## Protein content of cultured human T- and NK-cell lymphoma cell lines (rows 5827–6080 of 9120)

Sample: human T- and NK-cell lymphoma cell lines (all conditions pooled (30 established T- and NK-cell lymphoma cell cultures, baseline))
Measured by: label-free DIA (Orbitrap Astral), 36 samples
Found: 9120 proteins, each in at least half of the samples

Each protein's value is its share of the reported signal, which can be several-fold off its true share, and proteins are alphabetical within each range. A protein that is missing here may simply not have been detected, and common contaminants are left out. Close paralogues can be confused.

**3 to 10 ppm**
gene	protein name
ABLIM2	Actin-binding LIM protein 2
ACP3	Prostatic acid phosphatase
ACSS2	Acetyl-coenzyme A synthetase, cytoplasmic
AFF4	AF4/FMR2 family member 4
AIDA	Axin interactor, dorsalization-associated protein
AKT3	RAC-gamma serine/threonine-protein kinase
ALCAM	CD166 antigen
ALKBH3	Alpha-ketoglutarate-dependent dioxygenase alkB homolog 3
AMN1	Protein AMN1 homolog
AP5B1	AP-5 complex subunit beta-1
APBA3	Amyloid-beta A4 precursor protein-binding family A member 3
APBB1IP	Amyloid beta A4 precursor protein-binding family B member 1-interacting protein
APBB2	Amyloid beta precursor protein binding family B member 2
ARSA	Arylsulfatase A
ASAH1	Acid ceramidase
ASPH	Aspartyl/asparaginyl beta-hydroxylase
ATG9A	Autophagy-related protein 9A
ATP5MK	ATP synthase F(0) complex subunit k, mitochondrial
ATP5PF	ATP synthase peripheral stalk subunit F6, mitochondrial
ATP6V0A1	V-type proton ATPase 116 kDa subunit a 1
AZI2	5-azacytidine-induced protein 2
BAHD1	Bromo adjacent homology domain-containing 1 protein
BAIAP2L1	BAR/IMD domain-containing adapter protein 2-like 1
BCL2	Apoptosis regulator Bcl-2
BCOR	BCL-6 corepressor
C5orf34	Uncharacterized protein C5orf34
CABIN1	Calcineurin-binding protein cabin-1
CAMKMT	Calmodulin-lysine N-methyltransferase
CAPN15	Calpain-15
CBLB	E3 ubiquitin-protein ligase CBL-B
CCDC141	Coiled-coil domain-containing protein 141
CCM2	Cerebral cavernous malformations 2 protein
CD247	T-cell surface glycoprotein CD3 zeta chain
CD4	T-cell surface glycoprotein CD4
CDC25B	M-phase inducer phosphatase 2
CDKN1A	Cyclin-dependent kinase inhibitor 1
CENPK	Centromere protein K
CEP41	Centrosomal protein of 41 kDa
CFLAR	CASP8 and FADD-like apoptosis regulator
CHKB	Choline/ethanolamine kinase
CISH	Cytokine-inducible SH2-containing protein
COL1A2	Collagen alpha-2(I) chain
CREB1	Cyclic AMP-responsive element-binding protein 1
CRYL1	Lambda-crystallin homolog
CTDNEP1	CTD nuclear envelope phosphatase 1
CYTH2	Cytohesin-2
DDX12P	Putative ATP-dependent DNA helicase DDX12
DENND2D	DENN domain-containing protein 2D
DGKZ	Diacylglycerol kinase zeta
DHRS1	Dehydrogenase/reductase SDR family member 1
DHRS11	Dehydrogenase/reductase SDR family member 11
DNHD1	Dynein heavy chain domain-containing protein 1
DOT1L	Histone-lysine N-methyltransferase, H3 lysine-79 specific
DPH7	Diphthine methyltransferase
DPYD	Dihydropyrimidine dehydrogenase [NADP(+)]
DUSP16	Dual specificity protein phosphatase 16
EIF4E3	Eukaryotic translation initiation factor 4E type 3
ELOVL5	Very long chain fatty acid elongase 5
EMC10	ER membrane protein complex subunit 10
EPN2	Epsin-2
ERMP1	Endoplasmic reticulum metallopeptidase 1
ERO1B	ERO1-like protein beta
F9	Coagulation factor IX
FAAP100	Fanconi anemia core complex-associated protein 100
FADS2	Acyl-CoA 6-desaturase
FAM162A	Protein FAM162A
FAM50B	Protein FAM50B
FAM76A	Protein FAM76A
FBXL4	F-box/LRR-repeat protein 4
FBXO11	F-box only protein 11
FBXO21	F-box only protein 21
FERRY3	Ferry endosomal RAB5 effector complex subunit 3
FOXRED2	FAD-dependent oxidoreductase domain-containing protein 2
FRY	Protein furry homolog
FSD1L	FSD1-like protein
FUCA2	Plasma alpha-L-fucosidase
GCHFR	GTP cyclohydrolase 1 feedback regulatory protein
GFOD2	Glucose-fructose oxidoreductase domain-containing protein 2
GNPTG	N-acetylglucosamine-1-phosphotransferase subunit gamma
GOLGA7	Golgin subfamily A member 7
GPAT4	Glycerol-3-phosphate acyltransferase 4
GPBP1	Vasculin
GRAP2	GRB2-related adapter protein 2
GTPBP6	Putative GTP-binding protein 6
HAUS7	HAUS augmin-like complex subunit 7
HENMT1	Small RNA 2'-O-methyltransferase
HIRA	Protein HIRA
HLA-DMB	HLA class II histocompatibility antigen, DM beta chain
HLA-DQB1	HLA class II histocompatibility antigen, DQ beta 1 chain
HMG20B	SWI/SNF-related matrix-associated actin-dependent regulator of chromatin subfamily E member 1-related
HS2ST1	Heparan sulfate 2-O-sulfotransferase 1
HSD17B7	3-keto-steroid reductase/17-beta-hydroxysteroid dehydrogenase 7
ID2	DNA-binding protein inhibitor ID-2
IKBKE	Inhibitor of nuclear factor kappa-B kinase subunit epsilon
IMMT	MICOS complex subunit MIC60
ING2	Inhibitor of growth protein 2
INTS15	Integrator complex subunit 15
IRF9	Interferon regulatory factor 9
JADE2	E3 ubiquitin-protein ligase Jade-2
KATNAL1	Katanin p60 ATPase-containing subunit A-like 1
KBTBD11	Kelch repeat and BTB domain-containing protein 11
KBTBD2	Kelch repeat and BTB domain-containing protein 2
KDM5A	Lysine-specific demethylase 5A
KICS2	KICSTOR subunit 2
KLHL26	Kelch-like protein 26
KRAS	GTPase KRas
LENG9	Leukocyte receptor cluster member 9
LIPE	Hormone-sensitive lipase
LPIN2	Phosphatidate phosphatase LPIN2
LRIF1	Ligand-dependent nuclear receptor-interacting factor 1
LY75	Lymphocyte antigen 75
MAN2B2	Epididymis-specific alpha-mannosidase
MANBA	Beta-mannosidase
MAPK8	Mitogen-activated protein kinase 8
MARCHF5	E3 ubiquitin-protein ligase MARCHF5
MBD4	Methyl-CpG-binding domain protein 4
MBIP	MAP3K12-binding inhibitory protein 1
MDM2	E3 ubiquitin-protein ligase Mdm2
MEF2C	Myocyte-specific enhancer factor 2C
MIB1	E3 ubiquitin-protein ligase MIB1
MITF	Microphthalmia-associated transcription factor
MKRN1	E3 ubiquitin-protein ligase makorin-1
MND1	Meiotic nuclear division protein 1 homolog
MTMR7	Phosphatidylinositol-3-phosphate phosphatase MTMR7
MYEF2	Myelin expression factor 2
NADK	NAD kinase
NDUFAF1	Complex I intermediate-associated protein 30, mitochondrial
NDUFB7	NADH dehydrogenase [ubiquinone] 1 beta subcomplex subunit 7
NEB	Nebulin
NHLRC3	NHL repeat-containing protein 3
NR3C2	Mineralocorticoid receptor
NUDT18	8-oxo-dGDP phosphatase NUDT18
NUGGC	Nuclear GTPase SLIP-GC
OGFOD2	2-oxoglutarate and iron-dependent oxygenase domain-containing protein 2
OIP5	Protein Mis18-beta
OPA3	Optic atrophy 3 protein
OSBP2	Oxysterol-binding protein 2
OTUD5	OTU domain-containing protein 5
OXLD1	Oxidoreductase-like domain-containing protein 1
PAK4	Serine/threonine-protein kinase PAK 4
PANK3	Pantothenate kinase 3
PATZ1	POZ-, AT hook-, and zinc finger-containing protein 1
PCBP4	Poly(rC)-binding protein 4
PCGF6	Polycomb group RING finger protein 6
PCNT	Pericentrin
PDZD8	PDZ domain-containing protein 8
PECR	Peroxisomal trans-2-enoyl-CoA reductase
PEG10	Retrotransposon-derived protein PEG10
PEX6	Peroxisomal ATPase PEX6
PHAF1	Phagosome assembly factor 1
PHKA1	Phosphorylase b kinase regulatory subunit alpha, skeletal muscle isoform
PHKA2	Phosphorylase b kinase regulatory subunit alpha, liver isoform
PIAS2	E3 SUMO-protein ligase PIAS2
PIK3R6	Phosphoinositide 3-kinase regulatory subunit 6
PIP4P1	Type 1 phosphatidylinositol 4,5-bisphosphate 4-phosphatase
PITPNM1	Membrane-associated phosphatidylinositol transfer protein 1
PKIG	cAMP-dependent protein kinase inhibitor gamma
POC5	Centrosomal protein POC5
POLR3H	DNA-directed RNA polymerase III subunit RPC8
POT1	Protection of telomeres protein 1
PPFIA4	Liprin-alpha-4
PPM1E	Protein phosphatase 1E
PRELID1	PRELI domain-containing protein 1, mitochondrial
PRKD3	Serine/threonine-protein kinase D3
PROS1	Vitamin K-dependent protein S
PSMG4	Proteasome assembly chaperone 4
QSER1	Glutamine and serine-rich protein 1
R3HCC1L	Coiled-coil domain-containing protein R3HCC1L
R3HDM4	R3H domain-containing protein 4
RAB23	Ras-related protein Rab-23
RAB39B	Ras-related protein Rab-39B
RAD9A	Cell cycle checkpoint control protein RAD9A
RALA	Ras-related protein Ral-A
RARA	Retinoic acid receptor alpha
RASAL2	Ras GTPase-activating protein nGAP
RAVER2	Ribonucleoprotein PTB-binding 2
RBMXL1	RNA binding motif protein, X-linked-like-1
RBPJ	Recombining binding protein suppressor of hairless
RCHY1	RING finger and CHY zinc finger domain-containing protein 1
RECQL4	ATP-dependent DNA helicase Q4
REEP3	Receptor expression-enhancing protein 3
REEP6	Receptor expression-enhancing protein 6
RESF1	Retroelement silencing factor 1
RFXAP	Regulatory factor X-associated protein
RGS3	Regulator of G-protein signaling 3
RHOT1	Mitochondrial Rho GTPase 1
RIC1	Guanine nucleotide exchange factor subunit RIC1
RNPC3	RNA-binding region-containing protein 3
RPAIN	RPA-interacting protein
RTTN	Rotatin
S100A2	Protein S100-A2
SECISBP2	Selenocysteine insertion sequence-binding protein 2
SENP6	Sentrin-specific protease 6
SEPTIN5	Septin-5
SIN3B	Paired amphipathic helix protein Sin3b
SKA2	Spindle and kinetochore-associated protein 2
SLC12A4	Solute carrier family 12 member 4
SLC39A14	Metal cation symporter ZIP14
SLC4A2	Anion exchange protein 2
SLC4A7	Sodium bicarbonate cotransporter 3
SLX4	Structure-specific endonuclease subunit SLX4
SMPDL3B	Acid sphingomyelinase-like phosphodiesterase 3b
SNAPC3	snRNA-activating protein complex subunit 3
SNX8	Sorting nexin-8
SP140	Nuclear body protein SP140
SPART	Spartin
SPATA20	Spermatogenesis-associated protein 20
SPHK2	Sphingosine kinase 2
SPRYD7	SPRY domain-containing protein 7
STIL	SCL-interrupting locus protein
STK3	Serine/threonine-protein kinase 3
STMN2	Stathmin-2
STON1	Stonin-1
STRIP2	Striatin-interacting protein 2
STX4	Syntaxin-4
SVIL	Supervillin
TAF8	Transcription initiation factor TFIID subunit 8
TANGO2	Transport and Golgi organization protein 2 homolog
TCF3	Transcription factor E2-alpha
TENM1	Teneurin-1
TENT5C	Terminal nucleotidyltransferase 5C
TFPT	TCF3 fusion partner
THAP7	THAP domain-containing protein 7
TLE1	Transducin-like enhancer protein 1
TMBIM1	Protein lifeguard 3
TMEM115	Transmembrane protein 115
TMEM41B	Transmembrane protein 41B
TMOD1	Tropomodulin-1
TNS3	Tensin-3
TOPAZ1	Protein TOPAZ1
TRIM4	E3 ubiquitin-protein ligase TRIM4
TSPYL4	Testis-specific Y-encoded-like protein 4
UBAP1	Ubiquitin-associated protein 1
UBASH3B	Ubiquitin-associated and SH3 domain-containing protein B
UBB/UBC	Polyubiquitin-B
UCK1	Uridine-cytidine kinase 1
UTP11	Probable U3 small nucleolar RNA-associated protein 11
VKORC1L1	Vitamin K epoxide reductase complex subunit 1-like protein 1
VMP1	Vacuole membrane protein 1
WDR24	GATOR2 complex protein WDR24
WDR45B	WD repeat domain phosphoinositide-interacting protein 3
WDTC1	WD and tetratricopeptide repeats protein 1
XYLB	Xylulose kinase
YY1AP1	YY1-associated protein 1
ZBTB21	Zinc finger and BTB domain-containing protein 21
ZBTB40	Zinc finger and BTB domain-containing protein 40
ZDHHC5	Palmitoyltransferase ZDHHC5
ZFP36L2	mRNA decay activator protein ZFP36L2
ZNF264	Zinc finger protein 264
ZNF346	Zinc finger protein 346
ZNF384	Zinc finger protein 384
ZNF423	Zinc finger protein 423
ZNF460	Zinc finger protein 460
ZNF507	Zinc finger protein 507